hsr-9 – Protein hsr-9 in Caenorhabditis elegans

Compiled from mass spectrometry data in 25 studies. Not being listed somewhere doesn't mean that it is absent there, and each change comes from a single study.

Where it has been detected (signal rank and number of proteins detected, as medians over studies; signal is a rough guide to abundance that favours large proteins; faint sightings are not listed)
gonad: no. 530 of 2500 (1 study)
whole animal: no. 980 of 4700 (4 studies, 760 to 1200)
whole organism: no. 1100 of 3800 (7 studies, 470 to 1900)
young adult: no. 1400 of 5200 (2 studies, 790 to 2000)
L4 larva: no. 1900 of 6000 (1 study)
whole body: no. 1800 of 5100 (7 studies, 800 to 3500)
dauer larva: no. 1700 of 3100 (1 study)
gravid adult: no. 1900 of 3400 (1 study)

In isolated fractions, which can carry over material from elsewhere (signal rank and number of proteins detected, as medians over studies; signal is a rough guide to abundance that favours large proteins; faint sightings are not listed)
whole-animal lysate, soluble fraction: no. 640 of 4000 (1 study)
L4 larva, mitochondria: no. 1600 of 5900 (1 study)

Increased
whole Caenorhabditis elegans worms; ufd-3 mutant vs wild type: 1.5x (n=3)
insoluble fraction of lysate from non-synchronized hsp-17 deletion Caenorhabditis elegans heated at 37 °C; added Hsp16.2 vs no added chaperone: 5.5x (n=4)
whole adult C. elegans worms; day 5 vs day 1 of adulthood, wild type: 1.6x (n=4)
1-day-old adult Caenorhabditis elegans sek-1 mutant worms; cisplatin (300 ug/ml, 6 h) vs untreated, in sek-1 mutants: 1.3x (n=4)

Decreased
whole daf-2(e1370) mutant Caenorhabditis elegans larvae; L3 larvae (exiting dauer) vs dauer larvae: 11x (n=3)

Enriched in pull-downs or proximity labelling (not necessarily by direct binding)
streptavidin pull-downs from L4-stage Caenorhabditis elegans worms grown on OP50 with biotin at 25 C; MSTR-1::TurboID pull-down vs wild-type N2 (no TurboID): quantified only in MSTR-1 TurboID (n=3)
streptavidin pull-downs of biotinylated proteins from whole Caenorhabditis elegans animals; DAF-16::TurboID pull-down vs control line pull-down, wild-type background: 260x (n=3)
streptavidin pull-downs of biotinylated proteins from whole Caenorhabditis elegans animals; DAF-16::TurboID pull-down in daf-2(e1370) vs control line pull-down: 1200x (n=3)

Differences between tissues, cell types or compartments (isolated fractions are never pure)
Caenorhabditis elegans; gonad vs intestine, single-worm tissue: quantified only in gonad, 1 worm (n=6)
Caenorhabditis elegans; gonad vs intestine, tissue pooled from five worms: 34x higher (n=4)